# Danio rerio glod5, Glyoxalase domain-containing protein 5 [Q502D1]

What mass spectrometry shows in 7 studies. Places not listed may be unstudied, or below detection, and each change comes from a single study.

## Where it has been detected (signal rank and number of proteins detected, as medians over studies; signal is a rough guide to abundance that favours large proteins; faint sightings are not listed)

• retina | rank 660 of 1300 (1 study)
• liver | rank 1600 of 5200 (1 study)
• sperm | rank 1600 of 4700 (1 study)
• embryo | rank 2200 of 7700 (1 study)
• larva | rank 2200 of 6000 (1 study)
• larval trunk | rank 3000 of 5700 (1 study)
• atrium | rank 3600 of 5300 (1 study)